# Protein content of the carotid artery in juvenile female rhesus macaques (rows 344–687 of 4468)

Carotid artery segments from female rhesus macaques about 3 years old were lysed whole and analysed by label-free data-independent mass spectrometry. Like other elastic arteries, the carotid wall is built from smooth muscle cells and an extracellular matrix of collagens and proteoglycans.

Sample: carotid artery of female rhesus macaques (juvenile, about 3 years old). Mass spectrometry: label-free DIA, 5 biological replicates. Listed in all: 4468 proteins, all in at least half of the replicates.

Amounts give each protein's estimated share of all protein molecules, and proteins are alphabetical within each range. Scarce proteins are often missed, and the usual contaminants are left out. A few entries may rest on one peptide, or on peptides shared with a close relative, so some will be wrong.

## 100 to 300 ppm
- A0A1D5Q4L3
- A0A1D5Q507
- A0A1D5Q656
- A0A1D5Q686
- A0A1D5QCV8
- A0A1D5QMI0
- A0A1D5QN55
- A0A1D5QNL2
- A0A1D5QVL8
- A0A1D5R005
- A0A1D5R5G3 EF-hand domain-containing protein
- A0A1D5RAL5
- A0A1D5RDJ3
- ACAT1 Acetyl-CoA acetyltransferase, mitochondrial [F6XC62]
- ACTR2 Actin-related protein 2 [F6VEE0]
- ADH5 S-(hydroxymethyl)glutathione dehydrogenase [A0A1D5Q1R6]
- AKR1D1 Aldo-keto reductase family 1 member D1 [A0A1D5RJH1]
- AKR1E2 1,5-anhydro-D-fructose reductase [H9F4V2]
- ALDH1A1 aldehyde dehydrogenase (NAD(+)) [F6YY71]
- ALDH1B1 aldehyde dehydrogenase (NAD(+)) [F7H5N9]
- ANXA11 Annexin [F7G8I3]
- ANXA7 Annexin [F6SLV6]
- ARHGDIA Rho GDP-dissociation inhibitor 1 [H9FB02]
- ARL6IP5 PRA1 family protein [F7FCU0]
- ATP1A2 Sodium/potassium-transporting ATPase subunit alpha [H9FUV9]
- ATP1B1 Sodium/potassium-transporting ATPase subunit beta [F7GY84]
- BLVRA Biliverdin reductase A [F7H4J1]
- C4B Complement C4-B preproprotein [H9YW54]
- CA1 Carbonic anhydrase [F7CLQ5]
- CAP2 Adenylyl cyclase-associated protein [H9FNR6]
- CAPZB F-actin-capping protein subunit beta [H9EPH4]
- CCT8 T-complex protein 1 subunit theta [G7MN53]
- CDA Cytidine deaminase [G7MHE0]
- CDC42 Cell division control protein 42 homolog [F7FVX9]
- CFL2 Cofilin-2 [G7MXF7]
- CKM Creatine kinase M-type [F6ZLQ5]
- CLIC1 Chloride intracellular channel protein [H9EMZ8]
- CLIC4 Chloride intracellular channel protein [F6PP70]
- CORO1C Coronin [F6UBA0]
- COX5A Cytochrome c oxidase subunit 5A, mitochondrial [G7MYC6]
- CP Ceruloplasmin [F7GFB4]
- CPNE3 Copine-3 [A0A1D5R0P5]
- CRIP1 Cysteine-rich protein 1 [F7DI11]
- CTTN Src substrate cortactin [H9FR13]
- DBI Acyl-CoA-binding protein [A0A1D5QD17]
- DDAH2 DDAH family member 2, ADMA-independent [F6SMQ4]
- DDX17 RNA helicase [F6R2W4]
- DECR1 2,4-dienoyl-CoA reductase [(3E)-enoyl-CoA-producing], mitochondrial [A0A1D5RBX4]
- DLD Dihydrolipoyl dehydrogenase [A0A1D5Q7R9]
- DLST Dihydrolipoyllysine-residue succinyltransferase component of 2-oxoglutarate dehydrogenase complex, mitochondrial [F6YI09]
- DYNC1H1 Cytoplasmic dynein 1 heavy chain 1 [F6VUB3]
- EEF2 Elongation factor 2 [A0A1D5QQX5]
- EGK_00189 phosphopyruvate hydratase [G7MGS1]
- EGK_03788 Extended synaptotagmin-1 [G7N7B4]
- EGK_07584 Transitional endoplasmic reticulum ATPase [G7NFE9]
- EGK_08045 Arachidonate 15-lipoxygenase [G7NHX5]
- EGK_08894 Beta-2-glycoprotein 1 [G7NJA8]
- EGK_14448 Peptidyl-prolyl cis-trans isomerase [G7MQI6]
- EGK_14701 RNA helicase [G7MRH9]
- EGK_17651 Pyruvate kinase [G7MY48]
- EGK_17828 Isocitrate dehydrogenase [NADP] [G7MVX9]
- EGK_19091 Carbonic anhydrase [G7MZP3]
- EGK_19750 Prosaposin [G7N278]
- EIF4A2 RNA helicase [F6SFF8]
- EMILIN1 EMILIN-1 [F7GPS2]
- ESD S-formylglutathione hydrolase [H9FR54]
- F6PV37
- F6QN95
- F6QPG9
- F6ZLR4
- F7B4B7
- F7FKY6
- F7H1H7
- F7HI62 Microtubule-associated proteins 1A/1B light chain 3B
- F7HJS5
- FASN Fatty acid synthase [F6PYE7]
- FBLIM1 Filamin-binding LIM protein 1 [F7FNP3]
- GDI1 Rab GDP dissociation inhibitor [F7FLQ1]
- GDI2 Rab GDP dissociation inhibitor [F6XQP2]
- GLUD1 Glutamate dehydrogenase 1, mitochondrial [H9Z7V8]
- GNA13 G protein subunit alpha 13 [H9EP41]
- GNB1 Guanine nucleotide-binding protein G(I)/G(S)/G(T) subunit beta-1 [H9FT57]
- GOLIM4 Golgi integral membrane protein 4 [A0A1D5R0G9]
- GPI Glucose-6-phosphate isomerase [F6TLQ6]
- GPX1 Glutathione peroxidase [F7GVP7]
- GSTM2 Glutathione S-transferase [H9Z841]
- H9ERY2
- HACL1 2-hydroxyacyl-CoA lyase 1 [A0A1D5R682]
- HADHA Trifunctional enzyme subunit alpha, mitochondrial [I0FL67]
- HNRNPD Heterogeneous nuclear ribonucleoprotein D0 [F7APH2]
- HNRNPH1 Heteroous nuclear ribonucleoprotein H1 [F7G3L4]
- HNRNPU Heterogeneous nuclear ribonucleoprotein U [F6R0Z9]
- HSPCA Heat shock 90kDa protein 1, alpha [Q3YAP6]
- IFITM10 Cathepsin D [F7H7Y3]
- ITGA5 Integrin alpha-5 [F7GXE0]
- JPT1 Jupiter microtubule associated homolog 1 [A0A1D5QI85]
- LAMA4 Laminin subunit alpha-4 [F6PZI2]
- LMNB2 Lamin-B2 [F6R7X5]
- LOC114672301 ETS domain-containing protein Elk-1 [H9H5Q4]
- LPCAT4 Lysophosphatidylcholine acyltransferase 4 [F7H2G9]
- LPP LIM domain containing preferred translocation partner in lipoma [A0A1D5RF40]
- LTBP2 Latent-transforming growth factor beta-binding protein 2 [F7DH92]
- MGP Matrix Gla protein [A0A1D5QG79]
- MYH13 Myosin-7 [F6ZIH3]
- NASP Nuclear autoantigenic sperm protein [F7F508]
- NIBAN1 Niban apoptosis regulator 1 [F7CXT6]
- PARVB Parvin beta [F6Y5A6]
- PDLIM4 PDZ and LIM domain protein 4 [F7H1G7]
- PDLIM5 PDZ and LIM domain 5 [A0A1D5R093]
- PGM1 Phosphoglucomutase 1 [F7G9Y1]
- PLEC Plectin [F6X5W2]
- PLP2 Proteolipid protein 2 [F6VM49]
- PMP2 Myelin P2 protein [A0A1D5RDW1]
- PPIL4 Peptidyl-prolyl cis-trans isomerase [A0A1D5Q9L9]
- PPP1CA Serine/threonine-protein phosphatase [F7GWK7]
- PPP2R1A Protein phosphatase 2 scaffold subunit Aalpha [F6RRV0]
- PRDX3 Thioredoxin-dependent peroxide reductase, mitochondrial [A0A1D5Q4H6]
- PYCR3 Elongation factor 1-delta [F7GRR3]
- RAB2A small monomeric GTPase [H9EMC7]
- RAB35 Ras-related protein Rab-35 [H9EPF1]
- RAB5C small monomeric GTPase [A0A1D5QW07]
- RAN GTP-binding nuclear protein Ran [A0A1D5Q7K4]
- RHOA Ras homolog family member A [G7MIM5]
- RIPK3 Receptor-interacting serine/threonine-protein kinase 3 [F6PIU2]
- RPL29 60S ribosomal protein L29 [F6QGB0]
- RPLP1 Large ribosomal subunit protein P1 [F6TQ53]
- RPN1 Dolichyl-diphosphooligosaccharide--protein glycosyltransferase subunit 1 [F7HFE5]
- RPS28 Small ribosomal subunit protein eS28 [F7AA98]
- SEPT7 Septin [H9YUE5]
- SEPTIN11 Septin [A0A1D5QBP6]
- SEPTIN9 Septin 9 [G7NGZ3]
- SERPINC1 Antithrombin-III [A0N066]
- SERPINF1 Serpin family F member 1 [F6ZGR2]
- SLC25A6 ADP/ATP translocase [H9EM10]
- SOD2 Superoxide dismutase [Mn], mitochondrial [Q8HXP2]
- SORBS3 Vinexin [F7BB11]
- ST13 ST13 Hsp70 interacting protein [F6T7N7]
- SYPL1 Synaptophysin like 1 [F7B9I1]
- SYT17 Synaptotagmin-17 [A0A1D5QTG3]
- THY1 Thy-1 membrane glycoprotein [F7EW76]
- TINAGL1 Tubulointerstitial nephritis antigen-like isoform 1 [G7MI74]
- TMEM43 Transmembrane protein 43 [H9FZQ9]
- TUBA4A Tubulin alpha chain [F6QRE8]
- UBA1 Ubiquitin-like modifier-activating enzyme 1 [G7NT38]
- UBA2 SUMO-activating enzyme subunit 2 [F6TLE0]
- UGP2 UTP--glucose-1-phosphate uridylyltransferase [A0A1D5QVG3]
- UQCRC1 Cytochrome b-c1 complex subunit 1, mitochondrial [F6PJS7]
- VDAC3 Non-selective voltage-gated ion channel VDAC3 [H9EMH4]

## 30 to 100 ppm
- A0A0H4LJM0 Immunglobulin light chain variable region
- A0A1D5Q082
- A0A1D5Q1J8
- A0A1D5Q3M8
- A0A1D5Q4S6
- A0A1D5Q6M3
- A0A1D5Q9J1
- A0A1D5QBP8
- A0A1D5QBY1
- A0A1D5QD84
- A0A1D5QFN7
- A0A1D5QGA7
- A0A1D5QGS0
- A0A1D5QP73
- A0A1D5QPJ7
- A0A1D5QRL3
- A0A1D5QT60
- A0A1D5QVT4
- A0A1D5QW71
- A0A1D5QWN7
- A0A1D5QWZ3
- A0A1D5QX99
- A0A1D5QZ96
- A0A1D5R2G8
- A0A1D5R2J4
- A0A1D5R456
- A0A1D5R4U5
- A0A1D5R7T7
- A0A1D5RA11
- A0A1D5RIK8
- A0A1D5RIU6
- A0A1D5RJS4
- A0A1I7Q478
- ACTA1 Actin, cytoplasmic 1 [F7HNV4]
- AEBP1 Adipocyte enhancer-binding protein 1 [A0A1D5QB12]
- AK3 Adenylate kinase 3 [F7H3S6]
- AKR1B1 aldose reductase [G7MME8]
- ALDH9A1 4-trimethylaminobutyraldehyde dehydrogenase [G7MF77]
- ANXA3 Annexin [F6Z8Y2]
- APCS Pentraxin family member [F7H1V9]
- ARHGEF6 Rho guanine nucleotide exchange factor 6 [G7NRP9]
- ARPC2 Arp2/3 complex 34 kDa subunit [A0A1D5RJ31]
- ARPC5 Actin-related protein 2/3 complex subunit 5 [H9ETU5]
- ATP1A1 Sodium/potassium-transporting ATPase subunit alpha [F7HE84]
- ATP2A2 Calcium-transporting ATPase [H9EP12]
- ATP5MF Pentatricopeptide repeat-containing protein 1, mitochondrial [A0A1D5Q3R2]
- BANF1 Barrier-to-autointegration factor [F6T830]
- BCAM Basal cell adhesion molecule [H9Z2N4]
- CAMK2G calcium/calmodulin-dependent protein kinase [F7FD93]
- CAPG Macrophage-capping protein [G7NAI4]
- CBR1 Carbonyl reductase (NADPH) [F7D1C5]
- CFH Complement factor H [H9H3P6]
- CNN2 Calponin [H9FMM8]
- CNN3 Calponin [F7G309]
- COMT Catechol O-methyltransferase [F6QFW9]
- COX6B1 Cytochrome c oxidase subunit 6B1 [Q53CG4]
- DAG1 Dystroglycan 1 [F6RU72]
- DCTN2 Dynactin subunit 2 [F6UW67]
- DDOST Dolichyl-diphosphooligosaccharide--protein glycosyltransferase 48 kDa subunit [A0A1D5QM14]
- DDX1 ATP-dependent RNA helicase [A0A1D5R5R5]
- DONSON ATP synthase peripheral stalk subunit OSCP, mitochondrial [F6S4N7]
- DYNLL1 Dynein light chain [H9H2R0]
- DYNLRB1 Dynein light chain roadblock [F7B1L6]
- EFHD1 EF-hand domain family member D1 [F7H631]
- EGK_00901 Nexilin [G7MHR9]
- EGK_03765 Integrin alpha-7 [G7N795]
- EGK_05014 Low molecular weight phosphotyrosine protein phosphatase [G7NB71]
- EGK_06115 Neuroblast differentiation-associated protein AHNAK [G7NCU2]
- EGK_07387 Tenascin [G7NG34]
- EGK_09586 Laminin subunit alpha-3 [G7NKH4]
- EGK_10306 6-phosphogluconolactonase [G7NMS1]
- EGK_10413 Peptidyl-prolyl cis-trans isomerase [G7NLF2]
- EGK_14738 Complement factor B [G7MRL4]
- EGK_14778 Small ribosomal subunit protein uS13 [G7MRP7]
- EGK_15643 Phosphopentomutase [G7MSQ8]
- EGK_17229 Calnexin [G7MUJ0]
- EGK_19775 hexokinase [G7N2A3]
- EGK_20210 Enoyl-CoA hydratase, mitochondrial [G7N1G5]
- ELOA Large ribosomal subunit protein uL5 [A0A1D5Q6E7]
- ERP29 Endoplasmic reticulum resident protein 29 [F6QVU7]
- ESYT2 Extended synaptotagmin-2 [A0A1D5QLN6]
- ETFA Electron transfer flavoprotein subunit alpha [F7GP40]
- EXOC7 Exocyst complex component 7 [A0A1D5RDL0]
- F6T0E0
- F6TSQ5
- F6TVL9
- F6V6S9
- F6VSH3
- F6WA43 Uncharacterized protein
- F6XR95
- F6ZCC4
- F7BKH1
- F7EFW1 Ectonucleoside triphosphate diphosphohydrolase 1
- F7EGP4
- F7EU16
- F7FQN1
- F7G702
- F7GKI2
- F7H4H9
- F7H6Z9
- F7HE56
- F7HK90
- F7HUG3
- FAM184B Family with sequence similarity 184 member B [F7EKW6]
- FAU FAU ubiquitin like and ribosomal protein S30 fusion [F6ZWF5]
- FBLN2 Fibulin-2 [F6UHI1]
- FKBP1A peptidylprolyl isomerase [F6XMD4]
- FKBP7 peptidylprolyl isomerase [H9FVP8]
- FRZB Secreted frizzled-related protein 3 [F7BWZ1]
- G7N3R7
- G7N6Y5 Glycerol-3-phosphate dehydrogenase [NAD(+)]
- GALM Aldose 1-epimerase [F7GQT3]
- GCN1 60S acidic ribosomal protein P0 [F7HRN7]
- GLO1 Lactoylglutathione lyase [F7GRZ9]
- GLRX Glutaredoxin-1 [F7GJV9]
- GNAQ Guanine nucleotide-binding protein subunit alpha [H9FT55]
- GOT2 Aspartate aminotransferase [H9FT65]
- GSTM3 Glutathione S-transferase [F7H5D7]
- GSTO1 Glutathione S-transferase omega [F6SPY0]
- H2BC10 Histone H2B [A0A1D5RH28]
- HNRNPDL Heterogeneous nuclear ribonucleoprotein D-like [H9ESS0]
- HNRNPH3 Heterogeneous nuclear ribonucleoprotein H3 isoform a [F6Y030]
- HSPA9 Stress-70 protein, mitochondrial [H9FTU4]
- HSPB7 Heat shock protein beta-7 [F7FWW2]
- HSPG2 Basement membrane-specific heparan sulfate proteoglycan core protein [A0A1D5Q2W3]
- I2CUW4
- ISYNA1 Inositol-3-phosphate synthase 1 [F6Z5Z5]
- LOC106996346 Small ribosomal subunit protein uS2 [F6U6B5]
- LOC695267 Supervillin [F7D5Z8]
- LOC705178 Cytochrome b-c1 complex subunit Rieske, mitochondrial [F6V7Y3]
- LOC706087 40S ribosomal protein S12 [F7HDP3]
- LRP1 Prolow-density lipoprotein receptor-related protein 1 [H9EMK7]
- MB Myoglobin [F7ARV1]
- ME1 Malic enzyme [G7MPT7]
- MFF Mitochondrial fission factor [F6SVE6]
- MGST2 Microsomal glutathione S-transferase 2 [F6RJ20]
- MRGPRF Mas-related G-protein coupled receptor member F [A0A1D5QFH2]
- MTHFD1 C-1-tetrahydrofolate synthase, cytoplasmic [A0A1D5QF17]
- NACA Nascent polypeptide associated complex subunit alpha [A0A1D5QEZ4]
- NARS2 Asparaginyl-tRNA synthetase [G7NEF6]
- NCL Nucleolin [H9H3Z4]
- NDUFS1 NADH-ubiquinone oxidoreductase 75 kDa subunit, mitochondrial [A0A1D5Q8E8]
- NDUFV1 NADH dehydrogenase [ubiquinone] flavoprotein 1, mitochondrial [G7NBW8]
- NIT2 Omega-amidase NIT2 [A0A1D5QLX2]
- NPEPPS Aminopeptidase [A0A1D5Q837]
- OGDH 2-oxoglutarate dehydrogenase complex component E1 [H9FV08]
- OLFML3 Homeodomain interacting protein kinase 1 [F7FB04]
- P4HB Protein disulfide-isomerase [H9FV20]
- PCBP2 Poly(rC) binding protein 2 [F7HME5]
- PCMT1 Protein-L-isoaspartate O-methyltransferase [F7GFV8]
- PCOLCE Procollagen C-endopeptidase enhancer 1 [F7GZY1]
- PDCD6IP Programmed cell death 6-interacting protein [H9Z3W8]
- PFKP ATP-dependent 6-phosphofructokinase [H9YX92]
- PPP1CB Serine/threonine-protein phosphatase [H9FWD0]
- PRKG1 cGMP-dependent protein kinase 1 isoform 2 [H9FJA1]
- PRX Periaxin [F6XQH6]
- PTGES3 Prostaglandin E synthase 3 [A0A1D5Q915]
- PTPA Serine/threonine-protein phosphatase 2A activator [F7HEH5]
- QDPR Dihydropteridine reductase [F6TQR0]
- RAB11B small monomeric GTPase [H9ZFC3]
- RAB21 Ras-related protein Rab-21 [A0A1D5QIE2]
- RAB7A Ras-related protein Rab-7a [G7N7V5]
- RAP1A small monomeric GTPase [F7GH95]
- RPL12 Large ribosomal subunit protein uL11 [F7AD35]
- RPL4 Large ribosomal subunit protein uL4 [F7C322]
- RPL6 60S ribosomal protein L6 [F6WKH0]
- RPL7 Large ribosomal subunit protein uL30 [F7DC09]
- RPLP2 Large ribosomal subunit protein P2 [F7BM66]
- RPS13 Small ribosomal subunit protein uS15 [F6Y9M4]
- RPS16 Small ribosomal subunit protein uS9 [F6T928]
- RPS4X 40S ribosomal protein S4 [F7FG14]
- SERPINH1 Serpin H1 [F7D5P2]
- SFPQ Splicing factor proline and glutamine rich [F6SSM0]
- SFXN3 Sidoreflexin [A0A1D5REG7]
- SGCD Sarcoglycan delta [F6RNT8]
- SNTB2 Beta-2-syntrophin [H9FLV0]
- SQOR Sulfide:quinone oxidoreductase, mitochondrial [F6S067]
- SRI Sorcin [A0A1D5Q407]
- SRSF1 Serine/arginine-rich splicing factor 1 [F6R520]
- STIP1 Stress-induced-phosphoprotein 1 [H9FP55]
- STOML3 Stomatin like 3 [F6UXM2]
- SUCLG1 Succinate--CoA ligase [ADP/GDP-forming] subunit alpha, mitochondrial [A0A1D5Q7J9]
- SUCLG2 Succinate--CoA ligase [GDP-forming] subunit beta, mitochondrial [F6Y3Q6]
- SYNM Synemin isoform A [H9FRZ5]
- TCP1 T-complex protein 1 subunit alpha [F6T4X7]
- TMEM198 Transmembrane protein 198 [H9EU83]
- TNXB Tenascin XB [A0A1D5R8K4]
- TUFM Elongation factor Tu [F7ELD6]
- UCHL1 Ubiquitin carboxyl-terminal hydrolase [A0A1D5RBB0]
- UCP1 Uncoupling protein 1 [Q9N1E0]
- UQCRC2 Ubiquinol-cytochrome c reductase core protein II [F6QWF3]
- USP5 Ubiquitin carboxyl-terminal hydrolase [F7CT78]
- VAT1 Synaptic vesicle membrane protein VAT-1 homolog [Q3I1S1]
- VWA1 von Willebrand factor A domain-containing protein 1 [H9FYK6]
- XRCC6 X-ray repair cross-complementing protein 6 [H9ET71]
- YWHAE 14-3-3 protein epsilon [A0A1D5Q9M4]